**Bacteroides thetaiotaomicron Putative RNA binding protein with S1 RNA-binding domain (BT_1238) [Q8A8C9]**

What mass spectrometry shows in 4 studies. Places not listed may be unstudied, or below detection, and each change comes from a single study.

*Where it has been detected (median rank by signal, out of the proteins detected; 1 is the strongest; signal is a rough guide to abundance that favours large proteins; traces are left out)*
- cultured cells: no. 610 of 1900 (4 studies, 560 to 780)
- cultured cells (Bacteroides thetaiotaomicron with Agathobacter rectalis): no. 630 of 2000 (1 study)

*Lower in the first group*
- mucin vs glucose as sole carbon source — Bacteroides thetaiotaomicron VPI-5482 cultures in minimal medium — 1.6x (n=3)